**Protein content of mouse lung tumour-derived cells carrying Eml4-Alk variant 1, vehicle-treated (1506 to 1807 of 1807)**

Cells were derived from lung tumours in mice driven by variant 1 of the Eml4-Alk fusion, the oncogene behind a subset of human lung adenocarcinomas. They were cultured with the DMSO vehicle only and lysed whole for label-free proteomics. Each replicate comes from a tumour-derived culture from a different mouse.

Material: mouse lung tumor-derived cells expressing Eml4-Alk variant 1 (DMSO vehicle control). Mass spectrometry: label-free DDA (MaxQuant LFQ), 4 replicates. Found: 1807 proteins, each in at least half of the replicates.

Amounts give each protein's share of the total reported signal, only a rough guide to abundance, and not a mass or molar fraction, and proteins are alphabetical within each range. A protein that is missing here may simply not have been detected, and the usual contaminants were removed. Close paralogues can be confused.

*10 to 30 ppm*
  ATP-binding cassette sub-family D member 3 (Abcd3)
  ATP-binding cassette sub-family F member 3 (Abcf3)
  Lysophosphatidylserine lipase ABHD12 (Abhd12)
  Acetyl-CoA acetyltransferase, cytosolic (Acat2)
  ADP-dependent glucokinase (Adpgk)
  N-acetylglucosamine-6-phosphate deacetylase (Amdhd2)
  AP-3 complex subunit beta-1 (Ap3b1)
  Adipocyte plasma membrane-associated protein (Apmap)
  Rho guanine nucleotide exchange factor 7 (Arhgef7)
  E3 ubiquitin-protein ligase ARIH1 (Arih1)
  PRA1 family protein 3 (Arl6ip5)
  Argininosuccinate lyase (Asl)
  Aspartyl/asparaginyl beta-hydroxylase (Asph)
  Atlastin-2 (Atl2)
  BRCA2 and CDKN1A-interacting protein (Bccip)
  Biogenesis of lysosome-related organelles complex 1 subunit 3 (Bloc1s3)
  BMS1 homolog, ribosome assembly protein (Yeast) (Bms1)
  BolA-like protein 2 (Bola2)
  Carnosine N-methyltransferase (Carnmt1)
  Protein CASC3 (Casc3)
  Caveolin-1 (Cav1)
  G2/mitotic-specific cyclin-B1 (Ccnb1)
  Serine/threonine-protein kinase MRCK beta (Cdc42bpb)
  Cadherin-17 (Cdh17)
  Cyclin-dependent kinase 18 (Cdk18)
  Calcium-activated chloride channel regulator 3A-1 (Clca3a1)
  Cleavage and polyadenylation specificity factor subunit 3 (Cpsf3)
  Carnitine O-palmitoyltransferase 2, mitochondrial (Cpt2)
  Cysteine-rich protein 2 (Crip2)
  Crooked neck-like protein 1 (Crnkl1)
  Crystallin beta-gamma domain containing 1 (Crybg1)
  Quinone oxidoreductase (Cryz)
  Casein kinase II subunit alpha' (Csnk2a2)
  Cleavage stimulation factor subunit 2 (Cstf2)
  C-terminal-binding protein 1 (Ctbp1)
  Cullin-2 (Cul2)
  Cullin-4A (Cul4a)
  Cytochrome b5 (Cyb5a)
  Cytochrome b5 type B (Cyb5b)
  Dolichyl-diphosphooligosaccharide--protein glycosyltransferase subunit DAD1 (Dad1)
  Protein DDI1 homolog 2 (Ddi2)
  Probable ATP-dependent RNA helicase DDX10 (Ddx10)
  ATP-dependent RNA helicase DDX18 (Ddx18)
  ATP-dependent RNA helicase DDX24 (Ddx24)
  Probable ATP-dependent RNA helicase DDX41 (Ddx41)
  ATP-dependent RNA helicase DDX51 (Ddx51)
  ATP-dependent RNA helicase DDX54 (Ddx54)
  Probable ATP-dependent RNA helicase DDX56 (Ddx56)
  ATP-dependent RNA helicase DHX30 (Dhx30)
  DnaJ heat shock protein family (Hsp40) member C13 (Dnajc13)
  DnaJ homolog subfamily C member 9 (Dnajc9)
  Deoxynucleotidyltransferase terminal-interacting protein 2 (Dnttip2)
  Cytoplasmic dynein 1 light intermediate chain 2 (Dync1li2)
  Endothelial differentiation-related factor 1 (Edf1)
  Elongation factor-like GTPase 1 (Efl1)
  Zinc phosphodiesterase ELAC protein 2 (Elac2)
  ER membrane protein complex subunit 8 (Emc8)
  Echinoderm microtubule-associated protein-like 2 (Eml2)
  Electron transfer flavoprotein-ubiquinone oxidoreductase, mitochondrial (Etfdh)
  Persulfide dioxygenase ETHE1, mitochondrial (Ethe1)
  Exocyst complex component 8 (Exoc8)
  Exosome complex component RRP4 (Exosc2)
  Protein FAM133B (Fam133b)
  Protein FAM3C (Fam3c)
  Peptidyl-prolyl cis-trans isomerase FKBP11 (Fkbp11)
  Flotillin-2 (Flot2)
  Polypeptide N-acetylgalactosaminyltransferase 1 (Galnt1)
  Rab GDP dissociation inhibitor alpha (Gdi1)
  ARF GTPase-activating protein GIT1 (Git1)
  Guanine nucleotide-binding protein-like 1 (Gnl1)
  Nucleolar GTP-binding protein 2 (Gnl2)
  Glutamate-rich WD repeat-containing protein 1 (Grwd1)
  Hydroxyacyl-coenzyme A dehydrogenase, mitochondrial (Hadh)
  E3 ubiquitin-protein ligase HECTD1 (Hectd1)
  Huntingtin-interacting protein 1 (Hip1)
  High mobility group protein HMGI-C (Hmga2)
  Hydroxymethylglutaryl-CoA synthase, cytoplasmic (Hmgcs1)
  Heterogeneous nuclear ribonucleoprotein H2 (Hnrnph2)
  Estradiol 17-beta-dehydrogenase 11 (Hsd17b11)
  Isoleucine--tRNA ligase, mitochondrial (Iars2)
  Interferon-activable protein 204 (Ifi204)
  Integrator complex subunit 3 (Ints3)
  Lysine-specific histone demethylase 1A (Kdm1a)
  DNA ligase 3 (Lig3)
  Lethal(2) giant larvae protein homolog 1 (Llgl1)
  Vesicular integral-membrane protein VIP36 (Lman2)
  Leucine-rich repeat and WD repeat-containing protein 1 (LRWD1)
  Protein LSM12 (Lsm12)
  U6 snRNA-associated Sm-like protein LSm2 (Lsm2)
  Dual specificity mitogen-activated protein kinase kinase 3 (Map2k3)
  MARCKS-related protein (Marcksl1)
  Methylcrotonoyl-CoA carboxylase beta chain, mitochondrial (Mccc2)
  Induced myeloid leukemia cell differentiation protein Mcl-1 homolog (Mcl1)
  Mediator of DNA damage checkpoint protein 1 (Mdc1)
  Methionine aminopeptidase 2 (Metap2)
  RNA N(6)-adenosine-methyltransferase METTL16 (Mettl16)
  Putative helicase MOV-10 (Mov10)
  3-mercaptopyruvate sulfurtransferase (Mpst)
  Double-strand break repair protein MRE11 (Mre11)
  Large ribosomal subunit protein uL24m (Mrpl24)
  Large ribosomal subunit protein mL39 (Mrpl39)
  Large ribosomal subunit protein mL65 (Mrps30)
  Microtubule cross-linking factor 1 (Mtcl1)
  Bifunctional methylenetetrahydrofolate dehydrogenase/cyclohydrolase, mitochondrial (Mthfd2)
  Unconventional myosin-Va (Myo5a)
  Unconventional myosin-VI (Myo6)
  NADH dehydrogenase [ubiquinone] 1 alpha subcomplex subunit 8 (Ndufa8)
  NADH dehydrogenase [ubiquinone] iron-sulfur protein 7, mitochondrial (Ndufs7)
  Serine/threonine-protein kinase Nek7 (Nek7)
  Ribosome quality control complex subunit NEMF (Nemf)
  Nuclear factor NF-kappa-B p100 subunit (Nfkb2)
  Cysteine desulfurase (Nfs1)
  Nidogen-1 (Nid1)
  Nischarin (Nisch)
  Nucleolar protein 11 (Nol11)
  Nucleolar protein 4-like (Nol4l)
  Neuroplastin (Nptn)
  5'(3')-deoxyribonucleotidase, cytosolic type (Nt5c)
  NEDD8 ultimate buster 1 (Nub1)
  ADP-ribose pyrophosphatase, mitochondrial (Nudt9)
  Nuclear pore complex protein Nup160 (Nup160)
  Nucleoporin NUP35 (Nup35)
  Nuclear pore complex protein Nup88 (Nup88)
  Oxysterol-binding protein 1 (Osbp)
  Serine/threonine-protein kinase OSR1 (Oxsr1)
  Protein-arginine deiminase type-2 (Padi2)
  Platelet-activating factor acetylhydrolase IB subunit alpha2 (Pafah1b2)
  Peroxisomal N(1)-acetyl-spermine/spermidine oxidase (Paox)
  2',5'-phosphodiesterase 12 (Pde12)
  Pyruvate dehydrogenase protein X component, mitochondrial (Pdhx)
  GPI inositol-deacylase (Pgap1)
  Pleckstrin homology-like domain family B member 2 (Phldb2)
  Cytosolic phospholipase A2 (Pla2g4a)
  1-phosphatidylinositol 4,5-bisphosphate phosphodiesterase gamma-1 (Plcg1)
  Perilipin-2 (Plin2)
  Serine/threonine-protein kinase PLK1 (Plk1)
  Plastin-1 (Pls1)
  RNA-binding protein PNO1 (Pno1)
  DNA polymerase alpha catalytic subunit (Pola1)
  DNA polymerase delta catalytic subunit (Pold1)
  Peptidyl-prolyl cis-trans isomerase-like 1 (Ppil1)
  Protein phosphatase 1B (Ppm1b)
  Protein phosphatase 1F (Ppm1f)
  Nuclear inhibitor of protein phosphatase 1 (Ppp1r8)
  Serine/threonine-protein phosphatase 2A 65 kDa regulatory subunit A beta isoform (Ppp2r1b)
  Serine/threonine-protein phosphatase 4 regulatory subunit 1 (Ppp4r1)
  Serine/threonine-protein phosphatase 4 regulatory subunit 2 (Ppp4r2)
  cAMP-dependent protein kinase type II-alpha regulatory subunit (Prkar2a)
  Protein arginine N-methyltransferase 3 (Prmt3)
  U4/U6 small nuclear ribonucleoprotein Prp31 (Prpf31)
  Pre-mRNA-splicing factor 38A (Prpf38a)
  Peroxiredoxin-like 2A (Prxl2a)
  Proteasome activator complex subunit 3 (Psme3)
  Prostaglandin E synthase (Ptges)
  Tyrosine-protein phosphatase non-receptor type 11 (Ptpn11)
  Pumilio homolog 1 (Pum1)
  Periodic tryptophan protein 2 homolog (Pwp2)
  Paxillin (Pxn)
  Uncharacterized protein FLJ45252 homolog (Q6PIU9)
  Ras-related protein Rab-21 (Rab21)
  Ras-related protein Rab-35 (Rab35)
  Double-strand-break repair protein rad21 homolog (Rad21)
  RNA-binding protein 10 (Rbm10)
  Probable RNA-binding protein 19 (Rbm19)
  Pre-mRNA-splicing factor RBM22 (Rbm22)
  RNA-binding protein 34 (Rbm34)
  Rho-related GTP-binding protein RhoG (Rhog)
  Telomere-associated protein RIF1 (Rif1)
  E3 ubiquitin-protein ligase RING2 (Rnf2)
  Ribosomal protein S6 kinase alpha-1 (Rps6ka1)
  RNA 3'-terminal phosphate cyclase (RtcA)
  Histone deacetylase complex subunit SAP18 (Sap18)
  Protein strawberry notch homolog 1 (Sbno1)
  Secretory carrier-associated membrane protein 1 (Scamp1)
  SEC24 homolog D, COPII coat complex component (Sec24d)
  Sideroflexin-3 (Sfxn3)
  Adapter Sh3bgrl (Sh3bgrl)
  Serine/threonine-protein kinase SIK3 (Sik3)
  Schlafen family member 9 (Slfn9)
  SWI/SNF-related matrix-associated actin-dependent regulator of chromatin subfamily B member 1 (Smarcb1)
  NHP2-like protein 1 (Snu13)
  Sorting nexin-27 (Snx27)
  Sterol O-acyltransferase 1 (Soat1)
  Transcription factor Sp1 (Sp1)
  Sperm-associated antigen 7 (Spag7)
  C-Jun-amino-terminal kinase-interacting protein 4 (Spag9)
  Cytospin-A (Specc1l)
  Osteopontin (Spp1)
  Sequestosome-1 (Sqstm1)
  Serum response factor-binding protein 1 (Srfbp1)
  Single-stranded DNA-binding protein, mitochondrial (Ssbp1)
  Serine/threonine-protein kinase 3 (Stk3)
  Stathmin (Stmn1)
  Stomatin-like protein 2, mitochondrial (Stoml2)
  Syntaxin-5 (Stx5)
  Surfeit locus protein 6 (Surf6)
  Polycomb protein Suz12 (Suz12)
  Supervillin (Svil)
  Transducin beta-like protein 3 (Tbl3)
  Calcium load-activated calcium channel (Tmco1)
  Mitochondrial import receptor subunit TOM40 homolog (Tomm40)
  DNA topoisomerase 2-beta (Top2b)
  Cdc42-interacting protein 4 (Trip10)
  Pachytene checkpoint protein 2 homolog (Trip13)
  tRNA methyltransferase 10 homolog C (Trmt10c)
  tRNA (uracil-5-)-methyltransferase homolog A (Trmt2a)
  Twinfilin-2 (Twf2)
  Alpha-taxilin (Txlna)
  Ubiquitin-conjugating enzyme E2 H (Ube2h)
  Ubiquitin-conjugating enzyme E2 L3 (Ube2l3)
  (E3-independent) E2 ubiquitin-conjugating enzyme UBE2O (Ube2o)
  Ubiquitin-conjugating enzyme E2 Z (Ube2z)
  Protein unc-119 homolog B (Unc119b)
  Protein unc-45 homolog A (Unc45a)
  Ubiquitin carboxyl-terminal hydrolase 19 (Usp19)
  Ubiquitin carboxyl-terminal hydrolase 39 (Usp39)
  Vesicle-associated membrane protein 3 (Vamp3)
  Vesicle-associated membrane protein 8 (Vamp8)
  Serine/threonine-protein kinase VRK1 (Vrk1)
  tRNA (34-2'-O)-methyltransferase regulator WDR6 (Wdr6)
  WD repeat-containing protein 70 (Wdr70)
  DNA repair protein XRCC1 (Xrcc1)
  Tyrosine--tRNA ligase, mitochondrial (Yars2)
  YLP motif-containing protein 1 (Ylpm1)
  ATP-dependent zinc metalloprotease YME1L1 (Yme1l1)
  YTH domain-containing family protein 1 (Ythdf1)
  14-3-3 protein theta (Ywhaq)
  DBIRD complex subunit ZNF326 (Znf326)
  Cytoplasmic 60S subunit biogenesis factor ZNF622 (Znf622)

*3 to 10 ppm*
  Alanyl-tRNA editing protein Aarsd1 (Aarsd1)
  ATP-dependent translocase ABCB1 (Abcb1b)
  Lysophosphatidic acid phosphatase type 6 (Acp6)
  ADP-ribosylhydrolase ARH3 (Adprs)
  Protein ELYS (Ahctf1)
  Ankyrin repeat domain-containing protein 17 (Ankrd17)
  ADP-ribosylation factor-like protein 2 (Arl2)
  V-type proton ATPase subunit H (Atp6v1h)
  Bromodomain-containing protein 3 (Brd3)
  Caspase-6 (Casp6)
  Parafibromin (Cdc73)
  Cadherin-13 (Cdh13)
  Cyclin-dependent kinase 2 (Cdk2)
  Carnitine O-acetyltransferase (Crat)
  Adapter molecule crk (Crk)
  Crk-like protein (Crkl)
  Tyrosine-protein kinase CSK (Csk)
  CWF19-like protein 1 (Cwf19l1)
  Dynactin subunit 2 (Dctn2)
  Probable ATP-dependent RNA helicase DDX52 (Ddx52)
  Pre-mRNA-splicing factor ATP-dependent RNA helicase PRP16 (Dhx38)
  Protein diaphanous homolog 3 (Diaph3)
  Disks large-associated protein 5 (Dlgap5)
  Zinc finger protein ubi-d4 (Dpf2)
  EH domain binding protein 1-like 1 (Ehbp1l1)
  Endoplasmic reticulum membrane protein complex subunit 7 (Emc7)
  Extended synaptotagmin-2 (Esyt2)
  Exosome complex component RRP46 (Exosc5)
  Filamin-C (Flnc)
  Formin-like protein 3 (Fmnl3)
  FUN14 domain-containing protein 2 (Fundc2)
  Gem-associated protein 5 (Gemin5)
  Glycerol kinase (Gk)
  Glutaredoxin-related protein 5, mitochondrial (Glrx5)
  Hydroxyacylglutathione hydrolase, mitochondrial (Hagh)
  HCLS1-associated protein X-1 (Hax1)
  Interferon-related developmental regulator 1 (Ifrd1)
  Immunoglobulin-binding protein 1 (Igbp1)
  Immunoglobulin superfamily member 8 (Igsf8)
  Inositol monophosphatase 2 (Impa2)
  Integrin alpha-V (Itgav)
  Bifunctional arginine demethylase and lysyl-hydroxylase JMJD6 (Jmjd6)
  Lysine-specific demethylase 3B (Kdm3b)
  Mitogen-activated protein kinase kinase kinase 20 (Map3k20)
  Midasin (Mdn1)
  Myeloid leukemia factor 2 (Mlf2)
  Methylmalonyl-CoA mutase, mitochondrial (Mmut)
  Diphosphomevalonate decarboxylase (Mvd)
  NADH dehydrogenase [ubiquinone] 1 alpha subcomplex subunit 12 (Ndufa12)
  Nuclear valosin-containing protein-like (Nvl)
  Ethanolamine-phosphate cytidylyltransferase (Pcyt2)
  Protein O-glucosyltransferase 2 (Poglut2)
  Liprin-beta-1 (Ppfibp1)
  Serine/threonine-protein phosphatase 1 regulatory subunit 10 (Ppp1r10)
  DNA primase large subunit (Prim2)
  Protein kinase C delta type (Prkcd)
  Serine/threonine-protein kinase PRP4 homolog (Prp4k)
  Ras-related protein Rab-31 (Rab31)
  RWD domain-containing protein 1 (Rwdd1)
  SH3 domain-binding protein 1 (Sh3bp1)
  Superkiller complex protein 2 (Skic2)
  Solute carrier family 12 member 4 (Slc12a4)
  Solute carrier family 4 (anion exchanger), member 1, adaptor protein (Slc4a1ap)
  Sorbin and SH3 domain-containing protein 2 (Sorbs2)
  Transmembrane emp24 domain-containing protein 5 (Tmed5)
  Tensin-3 (Tns3)
  TRIO and F-actin-binding protein (Triobp)
  UPF3 regulator of nonsense transcripts homolog B (yeast) (Upf3b)
  Vacuolar protein sorting-associated protein 72 homolog (Vps72)
  WD repeat and HMG-box DNA-binding protein 1 (Wdhd1)
  WD repeat-containing protein 18 (Wdr18)
  WD repeat-containing protein 74 (Wdr74)
  Zinc finger CCCH domain-containing protein 4 (Zc3h4)